## Sphingolipid species in blood plasma of Ldlr-/- mice fed a cis-unsaturated high-fat diet

LDL receptor-deficient (Ldlr-/-) mice, male and female, were fed a 60% high-fat diet for 16 weeks starting at four to five weeks of age. The fat came from lard and olive oil, so it was rich in cis monounsaturated fatty acids. Plasma sphingolipids were measured by targeted LC-MS/MS. The panel covered sphingomyelins, ceramides, dihydroceramides, 1-deoxydihydroceramides, hexosyl- and lactosylceramides and sphingosine-1-phosphate.

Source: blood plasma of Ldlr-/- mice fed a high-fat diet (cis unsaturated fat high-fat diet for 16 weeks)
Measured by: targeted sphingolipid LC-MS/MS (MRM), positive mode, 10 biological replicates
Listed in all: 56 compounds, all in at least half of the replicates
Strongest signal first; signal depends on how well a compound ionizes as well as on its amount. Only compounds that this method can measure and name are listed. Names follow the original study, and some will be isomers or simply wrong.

{"rank": 1, "name": "SM 42:2;O2", "detected in": "10/10"}
{"rank": 2, "name": "SM 34:1;O2", "detected in": "10/10"}
{"rank": 3, "name": "SM 40:1;O2", "detected in": "10/10"}
{"rank": 4, "name": "SM 34:2;O2", "detected in": "10/10"}
{"rank": 5, "name": "SM 42:1;O2", "detected in": "10/10"}
{"rank": 6, "name": "SM 42:3;O2", "detected in": "10/10"}
{"rank": 7, "name": "SM 40:2;O2", "detected in": "10/10"}
{"rank": 8, "name": "SM 32:1;O2", "detected in": "10/10"}
{"rank": 9, "name": "SM 36:2;O2", "detected in": "10/10"}
{"rank": 10, "name": "SM 38:1;O2", "detected in": "10/10"}
{"rank": 11, "name": "SM 34:0;O2", "detected in": "10/10"}
{"rank": 12, "name": "SM 36:3;O2", "detected in": "10/10"}
{"rank": 13, "name": "SM 36:1;O2", "detected in": "10/10"}
{"rank": 14, "name": "SM 40:0;O2", "detected in": "10/10"}
{"rank": 15, "name": "SM 42:0;O2", "detected in": "10/10"}
{"rank": 16, "name": "HexCer 18:1;O2/16:0", "detected in": "10/10"}
{"rank": 17, "name": "SM 44:3;O2", "detected in": "10/10"}
{"rank": 18, "name": "SM 38:2;O2", "detected in": "10/10"}
{"rank": 19, "name": "SM 44:2;O2", "detected in": "10/10"}
{"rank": 20, "name": "SM 40:3;O2", "detected in": "10/10"}
{"rank": 21, "name": "SM 32:2;O2", "detected in": "10/10"}
{"rank": 22, "name": "Cer 18:1;O2/24:1", "detected in": "10/10"}
{"rank": 23, "name": "SM 32:0;O2", "detected in": "10/10"}
{"rank": 24, "name": "SM 36:4;O2", "detected in": "10/10"}
{"rank": 25, "name": "Cer 18:1;O2/24:0", "detected in": "10/10"}
{"rank": 26, "name": "HexCer 18:1;O2/24:1", "detected in": "10/10"}
{"rank": 27, "name": "Cer 18:1;O2/23:0", "detected in": "10/10"}
{"rank": 28, "name": "SM 34:3;O2", "detected in": "10/10"}
{"rank": 29, "name": "HexCer 18:1;O2/24:0", "detected in": "10/10"}
{"rank": 30, "name": "Cer 18:0;O/24:0", "detected in": "10/10"}
{"rank": 31, "name": "Cer 18:0;O/24:1", "detected in": "10/10"}
{"rank": 32, "name": "HexCer 18:1;O2/23:0", "detected in": "10/10"}
{"rank": 33, "name": "Cer 18:0;O2/24:0", "detected in": "10/10"}
{"rank": 34, "name": "Cer 18:0;O/22:0", "detected in": "10/10"}
{"rank": 35, "name": "Cer 18:0;O/23:0", "detected in": "10/10"}
{"rank": 36, "name": "Cer 18:1;O2/22:0", "detected in": "10/10"}
{"rank": 37, "name": "HexCer 18:1;O2/22:0", "detected in": "10/10"}
{"rank": 38, "name": "Cer 18:0;O2/23:0", "detected in": "10/10"}
{"rank": 39, "name": "S1P 18:1;O2", "detected in": "10/10"}
{"rank": 40, "name": "Cer 18:0;O2/22:0", "detected in": "10/10"}
{"rank": 41, "name": "SM 36:0;O2", "detected in": "10/10"}
{"rank": 42, "name": "Cer 18:1;O2/16:0", "detected in": "10/10"}
{"rank": 43, "name": "Cer 18:1;O2/25:0", "detected in": "10/10"}
{"rank": 44, "name": "LacCer 18:1;O2/16:0", "detected in": "10/10"}
{"rank": 45, "name": "Cer 18:1;O2/16:1", "detected in": "10/10"}
{"rank": 46, "name": "Cer 18:0;O2/24:1", "detected in": "10/10"}
{"rank": 47, "name": "Cer 18:0;O2/22:1", "detected in": "10/10"}
{"rank": 48, "name": "SM 32:3;O2", "detected in": "10/10"}
{"rank": 49, "name": "SM 38:3;O2", "detected in": "10/10"}
{"rank": 50, "name": "Cer 18:1;O2/22:1", "detected in": "10/10"}
{"rank": 51, "name": "SM 34:4;O2", "detected in": "10/10"}
{"rank": 52, "name": "LacCer 18:1;O2/24:1", "detected in": "10/10"}
{"rank": 53, "name": "LacCer 18:1;O2/24:0", "detected in": "10/10"}
{"rank": 54, "name": "Cer 18:0;O/22:1", "detected in": "10/10"}
{"rank": 55, "name": "HexCer 18:1;O2/18:1", "detected in": "10/10"}
{"rank": 56, "name": "LacCer 18:1;O2/22:0", "detected in": "7/10"}

Sphingomyelins fill the top of the list, led by SM 42:2 and SM 34:1, and ceramides, hexosylceramides and lactosylceramides follow far behind. The ranking is by peak area, and ionization efficiency differs between lipid classes, so comparisons across classes are only approximate.